TRIM6 (Tripartite motif-containing protein 6), Homo sapiens

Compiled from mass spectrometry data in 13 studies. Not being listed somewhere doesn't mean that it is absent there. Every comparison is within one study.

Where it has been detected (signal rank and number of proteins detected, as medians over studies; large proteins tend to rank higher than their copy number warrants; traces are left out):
* trophectoderm-like cells; rank 4600 of 8600 (1 study)
* kidney; rank 4000 of 6400 (1 study)
* A549 cells; rank 5500 of 9400 (2 studies)
* induced pluripotent stem cells; rank 5000 of 7500 (2 studies, 4600 to 5300)

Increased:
* human HEK293T cells; chronic heat stress 39 °C for 4 days vs 37 °C, Hsp90β knockout: 22× (n=3)
* human MDA-MB-231 breast cancer cells; palbociclib (7 days) vs DMSO, in serum-containing medium: 1.5× (n=2)

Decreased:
* human A549 cells; influenza A virus infection (18 h) vs mock: quantified only in mock (n=3)
* embryoid bodies differentiated from human hi12 iPSCs vs human hi12 induced pluripotent stem cells; embryoid bodies vs iPSCs: 4.7× (n=3)
* human iPSC-derived cells carrying doxycycline-inducible NGN2, cultured feeder-free; day 7 of neuronal induction vs undifferentiated iPSCs: quantified only in iPSC (n=3)
* human iPSC-derived cells carrying doxycycline-inducible NGN2, cultured feeder-free; day 14 of neuronal induction vs undifferentiated iPSCs: quantified only in iPSC (n=3)
* human iPSC-derived cardiomyocytes; day 60 vs day 5 of maturation, cTnC D65A mutant: quantified only in D65A day 5 (n=3)
* human KOLF2.1J iPSCs differentiated into neurons in culture; day 3 of neuronal differentiation vs undifferentiated iPSCs: quantified only in day 0 (n=5)
* human PANC-1 pancreatic cancer cells; PRLX-93936 (500 nM, 10 h) vs DMSO: 1.7× (n=3)
* in vitro differentiated human SGBS adipocytes; 10 µM TBBPA vs DMSO (8 days): quantified only in DMSO 8 days (n=4)
* in vitro differentiated human SGBS adipocytes; 10 µM TCBPA vs DMSO (8 days): quantified only in DMSO 8 days (n=4)
* human naive pluripotent stem cells differentiated in 2D culture toward trophectoderm; 2% DMSO vs N2B27 medium without DMSO: 2×
* human U251 glioblastoma cells under continuous temozolomide treatment; temozolomide for 6 days vs untreated: 3.6× (n=5)
* human U251 glioblastoma cells under continuous temozolomide treatment; temozolomide for 10 days vs untreated: 2.3× (n=5)